# L-lactate dehydrogenase (ldhb), Xenopus tropicalis

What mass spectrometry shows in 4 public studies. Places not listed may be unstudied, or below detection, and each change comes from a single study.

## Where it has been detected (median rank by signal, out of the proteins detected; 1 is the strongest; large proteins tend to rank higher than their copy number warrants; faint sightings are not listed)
  back skin [no. 34 of 2100 (1 study)]
  toe tip [no. 36 of 2300 (1 study)]
  toe tip with claw [no. 35 of 2100 (1 study)]
  embryo [no. 80 of 1900 (1 study)]
  stratum corneum [no. 35 of 290 (1 study)]

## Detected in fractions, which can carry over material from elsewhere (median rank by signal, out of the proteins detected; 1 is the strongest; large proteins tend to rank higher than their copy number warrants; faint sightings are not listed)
  skin, stratum corneum [no. 95 of 1200 (1 study)]